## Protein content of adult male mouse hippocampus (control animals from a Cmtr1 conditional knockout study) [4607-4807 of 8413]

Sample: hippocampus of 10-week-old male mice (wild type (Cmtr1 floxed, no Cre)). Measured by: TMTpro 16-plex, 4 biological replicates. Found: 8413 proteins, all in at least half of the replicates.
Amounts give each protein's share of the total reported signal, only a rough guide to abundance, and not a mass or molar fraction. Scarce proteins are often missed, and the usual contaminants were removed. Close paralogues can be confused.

| Gene name | Protein | Share (ppm) |
| --- | --- | --- |
| Dner | Delta and Notch-like epidermal growth factor-related receptor | 27 |
| Sil1 | Nucleotide exchange factor SIL1 | 27 |
| Ubp1 | Upstream-binding protein 1 | 27 |
| Uqcr11 | Cytochrome b-c1 complex subunit 10 | 27 |
| Stag1 | Cohesin subunit SA-1 | 27 |
| H2-D1 | H-2 class I histocompatibility antigen, D-B alpha chain | 26 |
| Tomm22 | Mitochondrial import receptor subunit TOM22 homolog | 26 |
| Pgm5 | Phosphoglucomutase-like protein 5 | 26 |
| Snx15 | Sorting nexin-15 | 26 |
| Ano10 | Anoctamin-10 | 26 |
| Fat1 | FAT atypical cadherin 1 | 26 |
| Hmgb3 | High mobility group protein B3 | 26 |
| Cog6 | Conserved oligomeric Golgi complex subunit 6 | 26 |
| Guf1 | Translation factor Guf1, mitochondrial | 26 |
| Gtf2h1 | General transcription factor IIH subunit 1 | 26 |
| Mettl13 | eEF1A lysine and N-terminal methyltransferase | 26 |
| Anp32b | Acidic leucine-rich nuclear phosphoprotein 32 family member B | 26 |
| Ankhd1 | Ankyrin repeat and KH domain-containing 1 | 26 |
| Ndufaf7 | Protein arginine methyltransferase NDUFAF7, mitochondrial | 26 |
| Arhgap20 | Rho GTPase-activating protein 20 | 26 |
| R3hdm2 | R3H domain-containing protein 2 | 26 |
| Cntn3 | Contactin-3 | 26 |
| Rps20 | Small ribosomal subunit protein uS10 | 26 |
| Retreg2 | Reticulophagy regulator 2 | 26 |
| Pofut2 | GDP-fucose protein O-fucosyltransferase 2 | 26 |
| Psmb8 | Proteasome subunit beta type-8 | 26 |
| Bud31 | Protein BUD31 homolog | 26 |
| 8030462N17Rik | RIKEN cDNA 8030462N17 gene | 26 |
| Vps26c | Vacuolar protein sorting-associated protein 26C | 26 |
| Sdr39u1 | Epimerase family protein SDR39U1 | 26 |
| Mvk | Mevalonate kinase | 26 |
| Ptpn13 | Tyrosine-protein phosphatase non-receptor type 13 | 26 |
| Cpeb2 | Cytoplasmic polyadenylation element-binding protein 2 | 26 |
| Bid | BH3-interacting domain death agonist | 26 |
| Rnf14 | E3 ubiquitin-protein ligase RNF14 | 26 |
| Mrpl13 | Large ribosomal subunit protein uL13m | 26 |
| Anapc5 | Anaphase-promoting complex subunit 5 | 26 |
| Eif4enif1 | Eukaryotic translation initiation factor 4E transporter | 26 |
| Mapk8 | Mitogen-activated protein kinase 8 | 26 |
| Afg1l | AFG1-like ATPase | 26 |
| Tmem120a | Transmembrane protein 120A | 26 |
| Olfm2 | Noelin-2 | 26 |
| Tmem43 | Transmembrane protein 43 | 26 |
| Tpbg | Trophoblast glycoprotein | 26 |
| Flywch1 | FLYWCH-type zinc finger-containing protein 1 | 26 |
| Lgmn | Legumain | 26 |
| Rpap1 | RNA polymerase II-associated protein 1 | 26 |
| Scrg1 | Scrapie-responsive protein 1 | 26 |
| Mgrn1 | E3 ubiquitin-protein ligase MGRN1 | 26 |
| Nqo2 | Ribosyldihydronicotinamide dehydrogenase [quinone] | 26 |
| Tmem106b | Transmembrane protein 106B | 26 |
| Rbm8a | RNA-binding protein 8A | 26 |
| Itga1 | Integrin alpha-1 | 26 |
| Adgrg1 | Adhesion G-protein coupled receptor G1 | 26 |
| Mterf2 | Transcription termination factor 2, mitochondrial | 26 |
| Kcns2 | Delayed-rectifier potassium channel regulatory subunit KCNS2 | 26 |
| Igsf3 | Immunoglobulin superfamily member 3 | 26 |
| 1810009J06Rik | RIKEN cDNA 1810009J06 gene | 26 |
| Tbc1d4 | TBC1 domain family member 4 | 26 |
| Exd2 | Exonuclease 3'-5' domain-containing protein 2 | 26 |
| Sfr1 | Swi5-dependent recombination DNA repair protein 1 homolog | 26 |
| Ppp1r3f | Protein phosphatase 1 regulatory subunit 3F | 26 |
| Fam3c | Protein FAM3C | 26 |
| Tasor | Protein TASOR | 26 |
| Slc5a7 | High affinity choline transporter 1 | 26 |
| Phf2 | Lysine-specific demethylase PHF2 | 26 |
| Babam1 | BRISC and BRCA1-A complex member 1 | 26 |
| Ptk7 | Inactive tyrosine-protein kinase 7 | 26 |
| Plxdc2 | Plexin domain-containing protein 2 | 26 |
| Abcc1 | Multidrug resistance-associated protein 1 | 26 |
| Ccdc51 | Mitochondrial potassium channel | 26 |
| Ndufaf3 | NADH dehydrogenase [ubiquinone] 1 alpha subcomplex assembly factor 3 | 26 |
| Nacc1 | Nucleus accumbens-associated protein 1 | 26 |
| Ppp1r8 | Nuclear inhibitor of protein phosphatase 1 | 26 |
| Usp20 | Ubiquitin carboxyl-terminal hydrolase 20 | 26 |
| Wnk3 | Non-specific serine/threonine protein kinase | 26 |
| Ubap1 | Ubiquitin-associated protein 1 | 25 |
| Plekha1 | Pleckstrin homology domain-containing family A member 1 | 25 |
| Arhgef28 | Rho guanine nucleotide exchange factor 28 | 25 |
| Terf2ip | Telomeric repeat-binding factor 2-interacting protein 1 | 25 |
| Apod | Apolipoprotein D | 25 |
| Sez6 | Seizure protein 6 | 25 |
| Myo3a | Myosin-IIIa | 25 |
| Sqstm1 | Sequestosome-1 | 25 |
| Ric8b | Chaperone Ric-8B | 25 |
| Mb21d2 | Protein MB21D2 | 25 |
| Sirt3 | NAD-dependent protein deacetylase sirtuin-3 | 25 |
| Phactr3 | Phosphatase and actin regulator | 25 |
| Dscaml1 | Cell adhesion molecule DSCAML1 | 25 |
| Pkn2 | Protein kinase C | 25 |
| Snrpc | U1 small nuclear ribonucleoprotein C | 25 |
| Ptpn1 | Tyrosine-protein phosphatase non-receptor type 1 | 25 |
| Nub1 | NEDD8 ultimate buster 1 | 25 |
| Cobll1 | Cordon-bleu protein-like 1 | 25 |
| Gmppa | Mannose-1-phosphate guanylyltransferase regulatory subunit alpha | 25 |
| Suox | Sulfite oxidase, mitochondrial | 25 |
| H1-1 | Histone H1.1 | 25 |
| Tox4 | TOX high mobility group box family member 4 | 25 |
| Mief1 | Mitochondrial dynamics protein MID51 | 25 |
| Ankrd34a | Ankyrin repeat domain 34A | 25 |
| Scpep1 | Retinoid-inducible serine carboxypeptidase | 25 |
| Nt5c1a | Cytosolic 5'-nucleotidase 1A | 25 |
| Anp32e | Acidic leucine-rich nuclear phosphoprotein 32 family member E | 25 |
| Kcnc3 | Potassium voltage-gated channel subfamily C member 3 | 25 |
| Rgl1 | Ral guanine nucleotide dissociation stimulator-like 1 | 25 |
| Pitpnm3 | Membrane-associated phosphatidylinositol transfer protein 3 | 25 |
| Sra1 | Steroid receptor RNA activator 1 | 25 |
| Angel2 | Protein angel homolog 2 | 25 |
| Mfap3l | Microfibrillar-associated protein 3-like | 25 |
| Mrps35 | Small ribosomal subunit protein mS35 | 25 |
| Brd3 | Bromodomain-containing protein 3 | 25 |
| Urm1 | Ubiquitin-related modifier 1 | 25 |
| Pcnt | Pericentrin | 25 |
| Grid2ip | Delphilin | 25 |
| Ogfrl1 | Opioid growth factor receptor-like protein 1 | 25 |
| Sec24a | Protein transport protein Sec24A | 25 |
| Ptpru | Receptor-type tyrosine-protein phosphatase U | 25 |
| Dennd4a | DENN/MADD domain-containing 4A | 25 |
| Klhl3 | Kelch-like protein 3 | 25 |
| Derl1 | Derlin-1 | 25 |
| Msi1 | RNA-binding protein Musashi homolog 1 | 25 |
| Hscb | Iron-sulfur cluster co-chaperone protein HscB | 25 |
| Lmod1 | Leiomodin-1 | 25 |
| Ddah2 | Putative hydrolase DDAH2 | 25 |
| Nelfcd | Negative elongation factor D | 25 |
| Plekha7 | Pleckstrin homology domain-containing family A member 7 | 25 |
| Irgm1 | Immunity-related GTPase family M protein 1 | 25 |
| Snx32 | Sorting nexin-32 | 25 |
| Eif6 | Eukaryotic translation initiation factor 6 | 25 |
| Trappc1 | Trafficking protein particle complex subunit 1 | 25 |
| Dnttip2 | Deoxynucleotidyltransferase terminal-interacting protein 2 | 25 |
| Unc13c | Protein unc-13 homolog C | 25 |
| Igdcc4 | Immunoglobulin superfamily DCC subclass member 4 | 25 |
| Capg | Macrophage-capping protein | 25 |
| Kctd12b | Potassium channel tetramerisation domain-containing 12b | 25 |
| Dvl1 | Segment polarity protein dishevelled homolog DVL-1 | 25 |
| Rasa2 | Ras GTPase-activating protein 2 | 25 |
| Glrx | Glutaredoxin-1 | 25 |
| Rdh13 | Retinol dehydrogenase 13 | 25 |
| Pde4dip | Myomegalin | 25 |
| Git2 | ARF GTPase-activating protein GIT2 | 25 |
| Nat10 | RNA cytidine acetyltransferase | 25 |
| Ccdc97 | Coiled-coil domain-containing protein 97 | 25 |
| Entpd6 | Ectonucleoside triphosphate diphosphohydrolase 6 | 25 |
| Smg7 | Nonsense-mediated mRNA decay factor SMG7 | 24 |
| Anapc7 | Anaphase-promoting complex subunit 7 | 24 |
| Wdr35 | WD repeat-containing protein 35 | 24 |
| Fyttd1 | UAP56-interacting factor | 24 |
| Arl2 | ADP-ribosylation factor-like protein 2 | 24 |
| Pex1 | Peroxisomal ATPase PEX1 | 24 |
| Spats2l | SPATS2-like protein | 24 |
| Ca14 | Carbonic anhydrase 14 | 24 |
| Slc6a9 | Sodium- and chloride-dependent glycine transporter 1 | 24 |
| Slc20a1 | Sodium-dependent phosphate transporter 1 | 24 |
| Slc12a9 | Solute carrier family 12 member 9 | 24 |
| Ptprk | Receptor-type tyrosine-protein phosphatase kappa | 24 |
| Enpp1 | Ectonucleotide pyrophosphatase/phosphodiesterase family member 1 | 24 |
| Lsm8 | U6 snRNA-associated Sm-like protein LSm8 | 24 |
| Fbxo6 | F-box only protein 6 | 24 |
| Ube2g1 | Ubiquitin-conjugating enzyme E2 G1 | 24 |
| Ssr1 | Signal sequence receptor subunit alpha | 24 |
| Bag4 | BAG family molecular chaperone regulator 4 | 24 |
| Slitrk1 | SLIT and NTRK-like protein 1 | 24 |
| Ttr | Transthyretin | 24 |
| Cops7b | COP9 signalosome complex subunit 7b | 24 |
| Lrrc20 | Leucine-rich repeat-containing protein 20 | 24 |
| Evi5 | Ecotropic viral integration site 5 protein | 24 |
| Exosc8 | Exosome complex component RRP43 | 24 |
| Zbtb16 | Zinc finger and BTB domain-containing 16 | 24 |
| Dpf1 | Zinc finger protein neuro-d4 | 24 |
| Xrcc6 | ATP-dependent DNA helicase 2 subunit 1 | 24 |
| Zbtb7a | Zinc finger and BTB domain-containing protein 7A | 24 |
| Cdk7 | Cyclin-dependent kinase 7 | 24 |
| Oxa1l | Mitochondrial inner membrane protein OXA1L | 24 |
| Pald1 | Paladin | 24 |
| Mavs | Mitochondrial antiviral-signaling protein | 24 |
| Armcx4 | Armadillo repeat-containing, X-linked 4 | 24 |
| Iba57 | Iron-sulfur cluster assembly factor IBA57, mitochondrial | 24 |
| Tmem68 | DGAT1/2-independent enzyme synthesizing storage lipids | 24 |
| Arl5a | ADP-ribosylation factor-like protein 5A | 24 |
| Sdc2 | Syndecan-2 | 24 |
| Zhx2 | Zinc fingers and homeoboxes protein 2 | 24 |
| Gm21992 | Predicted gene 21992 | 24 |
| Mboat7 | Membrane-bound acylglycerophosphatidylinositol O-acyltransferase MBOAT7 | 24 |
| Hecw2 | E3 ubiquitin-protein ligase HECW2 | 24 |
| Hs1bp3 | HCLS1-binding protein 3 | 24 |
| Emc6 | ER membrane protein complex subunit 6 | 24 |
| Dixdc1 | Dixin | 24 |
| Nudt2 | Bis(5'-nucleosyl)-tetraphosphatase [asymmetrical] | 24 |
| Esam | Endothelial cell-selective adhesion molecule | 24 |
| Nsd3 | Histone-lysine N-methyltransferase NSD3 | 24 |
| Oxnad1 | Oxidoreductase NAD-binding domain-containing protein 1 | 24 |
| Nup37 | Nucleoporin Nup37 | 24 |
| Jam2 | Junctional adhesion molecule B | 24 |
| Nudt16l1 | Tudor-interacting repair regulator protein | 24 |
| Arf2 | ADP-ribosylation factor 2 | 24 |
| Hemk2 | Methyltransferase HEMK2 | 24 |
| Stox2 | Storkhead-box protein 2 | 24 |
| Wac | WW domain-containing adapter protein with coiled-coil | 24 |
| Ppie | Peptidyl-prolyl cis-trans isomerase E | 24 |
| Zmym2 | Zinc finger MYM-type protein 2 | 24 |